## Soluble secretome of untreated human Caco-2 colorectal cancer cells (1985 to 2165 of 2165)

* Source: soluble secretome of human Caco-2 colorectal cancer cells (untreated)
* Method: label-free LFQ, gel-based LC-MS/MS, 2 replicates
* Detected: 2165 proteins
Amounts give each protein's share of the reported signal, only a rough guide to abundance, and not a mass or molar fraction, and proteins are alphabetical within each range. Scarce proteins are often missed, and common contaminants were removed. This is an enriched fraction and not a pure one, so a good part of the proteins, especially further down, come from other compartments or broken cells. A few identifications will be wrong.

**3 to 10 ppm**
ABRAXAS2: known location: cytoplasm and nucleus; ADAM15: known location: endomembrane system and cell junction; ADAR: known location: cytoplasm and nucleus; ADRM1: known location: cytoplasm and nucleus; AIDA; APMAP: known location: membrane; ARF6: known location: cytoplasm and cytosol; ARFGAP1: known location: cytoplasm and Golgi; ARHGAP17: known location: membrane and cytoplasm; ARSB: known location: lysosome and cell surface; ASGR2: known location: membrane; BAIAP2L1: known location: cytoplasm and cytoskeleton; BRK1: known location: cytoplasm and cytoskeleton; CDKN2AIP: known location: nucleus and nucleoplasm; CDKN2AIPNL; CELF1/CELF2: known location: nucleus and cytoplasm; CHST14: known location: Golgi; COG4: known location: cytoplasm and cytosol.
COG7: known location: Golgi; CRTAP: known location: secreted and extracellular space; CST4/CST2: known location: secreted; DCTN4: known location: cytoplasm and cytoskeleton; DDX47: known location: nucleus and nucleolus; DENND10/DENND10P1: known location: late endosome; DNMT1: known location: nucleus; DYNLT3: known location: nucleus and cytoplasm; ECHDC1: known location: cytoplasm and cytosol; EFNA4: known location: cell membrane and secreted; ENTPD6: known location: Golgi and secreted; FAM234A: known location: membrane; FBP1; FCHO2: known location: membrane and clathrin-coated pit; FGD4: known location: cytoplasm and cytoskeleton; FKBP5: known location: cytoplasm and nucleus; GAL: known location: secreted; GAN: known location: cytoplasm and cytoskeleton.
GATD1: known location: secreted and early endosome; GCC2: known location: cytoplasm and Golgi; GEMIN5: known location: nucleus and nucleoplasm; GGPS1: known location: cytoplasm and perinuclear region; GPA33: known location: membrane; GSDME: known location: cell membrane and cytoplasm; HAAO: known location: cytoplasm and cytosol; HEXIM1: known location: nucleus and cytoplasm; HIBADH: known location: mitochondrion; HIP1R: known location: cytoplasm and perinuclear region; HNRNPH2: known location: nucleus and nucleoplasm; HNRNPLL; HSPA14: known location: cytoplasm and cytosol; HTRA1: known location: cell membrane and secreted; IFI35: known location: cytoplasm and nucleus; INSR: known location: cell membrane and late endosome; ITCH: known location: cell membrane and cytoplasm; ITM2B: known location: Golgi and cell membrane.
KIF13B/KIF13A: known location: cytoplasm and cytoskeleton; KPNA1: known location: cytoplasm and nucleus; LAMA4: known location: secreted and extracellular space; LRP5: known location: membrane and endoplasmic reticulum; LRP6: known location: cell membrane and endoplasmic reticulum; LSS: known location: endoplasmic reticulum; MAN1B1: known location: endoplasmic reticulum; MCCC2: known location: mitochondrion; MEGF8: known location: membrane; MPRIP: known location: cytoplasm and cytoskeleton; MUC2: known location: secreted; NCBP2: known location: nucleus and cytoplasm; NDUFV2: known location: mitochondrion; NELFB: known location: nucleus; NHLRC2: known location: cytoplasm and cytosol; NPLOC4: known location: cytoplasm and cytosol; NUDT16L1: known location: nucleus; NXN: known location: cytoplasm and cytosol.
ODF2L: known location: cytoplasm and cytoskeleton; OGA: known location: nucleus and cytoplasm; OVCA2; P3H1: known location: endoplasmic reticulum and secreted; PAPOLA/PAPOLB: known location: cytoplasm and nucleus; PARD6B/PARD6A/PARD6G: known location: cytoplasm and cell membrane; PCOLCE: known location: secreted; PDXDC1/PDXDC2P; PEA15: known location: cytoplasm; PGGT1B; PHF3; PHF6: known location: nucleus and nucleolus; PIGR: known location: cell membrane and secreted; PIK3R1/PIK3R3; PM20D2; PODXL2: known location: membrane; POGLUT1: known location: endoplasmic reticulum; POGLUT2: known location: endoplasmic reticulum.
POLDIP3: known location: nucleus and cytoplasm; POLR2B: known location: nucleus; PON2; POR: known location: endoplasmic reticulum; POU2F1/POU2F2/POU2F3: known location: nucleus; PPM1A: known location: nucleus and cytoplasm; PPP1CC: known location: cytoplasm and nucleus; PPP1R10: known location: nucleus and chromosome; PPP1R12A: known location: cytoplasm and cytoskeleton; PRKCI: known location: cytoplasm and membrane; PRP4K: known location: nucleus and chromosome; PRTG: known location: membrane; PTPRS: known location: cell membrane and cell projection; RIF1: known location: nucleus and chromosome; RNF7: known location: cytoplasm and nucleus; RPS6KA1: known location: nucleus and cytoplasm; RRM2: known location: cytoplasm and nucleus; RSF1: known location: nucleus.
S100A8: known location: secreted and cytoplasm; SART3: known location: nucleus and nucleoplasm; SCARB1: known location: cell membrane and membrane; SCFD1: known location: cytoplasm and endoplasmic reticulum; SCLY: known location: cytoplasm and cytosol; SELENOF: known location: endoplasmic reticulum; SHOC2: known location: cytoplasm and nucleus; SMARCA5: known location: nucleus and chromosome; SMYD2: known location: cytoplasm and cytosol; SNF8: known location: cytoplasm and endosome membrane; SNX1: known location: endosome membrane and Golgi; SNX30: known location: early endosome membrane; SRP68: known location: cytoplasm and nucleus; TACC2: known location: cytoplasm and nucleus; TAPBP: known location: endoplasmic reticulum; TATDN1: known location: nucleus; THOC3: known location: nucleus; TMBIM1: known location: membrane and lysosome.
TNFRSF1B: known location: cell membrane and secreted; TOR3A: known location: cytoplasm and endoplasmic reticulum; TRIM2/TRIM3: known location: cytoplasm; TXLNA; VASN: known location: membrane and secreted; VAV2; YBX3: known location: cytoplasm and nucleus; ZC3HAV1/PARP12: known location: cytoplasm and nucleus.

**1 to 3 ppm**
ACSF2: known location: mitochondrion; AK4: known location: mitochondrion; ALDH5A1: known location: mitochondrion; ARID1A: known location: nucleus; ATL2: known location: endoplasmic reticulum; B3GNT8: known location: Golgi; CASP8: known location: cytoplasm and nucleus; CLIC3: known location: nucleus and membrane; COG1: known location: Golgi; CSTF2T: known location: nucleus; DCTN6: known location: cytoplasm and cytoskeleton; DHX38: known location: nucleus; DTD2: known location: cytoplasm; EEFSEC: known location: cytoplasm and nucleus; ERAP2: known location: endoplasmic reticulum; FARP1: known location: cell membrane and synapse; FBLN2: known location: secreted and extracellular space; GK/GK3: known location: mitochondrion and nucleus; IGF2BP2: known location: nucleus and cytoplasm; IK: known location: nucleus and nucleoplasm; INPPL1: known location: cytoplasm and cytosol; ITFG1: known location: secreted and membrane; KIAA1217: known location: cytoplasm and cytoskeleton; KIFBP: known location: cytoplasm and cytoskeleton; LNPK: known location: endoplasmic reticulum; MAP7: known location: cytoplasm and perinuclear region; MMAB: known location: mitochondrion; MMS19: known location: nucleus and cytoplasm.
NDUFS4: known location: mitochondrion; NELFCD: known location: nucleus; PCK2: known location: mitochondrion; PKDCC: known location: secreted and Golgi; RAB3GAP2: known location: cytoplasm and endoplasmic reticulum; RBM15/RBM15B: known location: nucleus and nucleoplasm; RBM47: known location: nucleus and cytoplasm; SLC38A10: known location: membrane; SUMF1: known location: endoplasmic reticulum; TJP3: known location: cell membrane and cell junction; VPS33A: known location: cytoplasmic vesicle and late endosome membrane; ZC3HC1: known location: nucleus.

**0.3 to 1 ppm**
COG8: known location: Golgi; DICER1: known location: cytoplasm and perinuclear region; GALT; HOOK3: known location: cytoplasm and cytoskeleton; RAPH1: known location: cell membrane and cell projection; TBC1D22A.

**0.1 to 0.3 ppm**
NCOA2: known location: nucleus.